# LOC107132247 (Ubiquitin-like protein 5), Bos taurus

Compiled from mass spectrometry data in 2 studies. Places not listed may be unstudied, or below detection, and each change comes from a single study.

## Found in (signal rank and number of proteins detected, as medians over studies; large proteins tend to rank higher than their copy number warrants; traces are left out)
endometrial epithelial cells	#1000 of 1700 (1 study)
MDBK cells	#1700 of 3100 (1 study)
MDBK cells (Bos taurus with Caprine alphaherpesvirus 1)	#1700 of 3100 (1 study)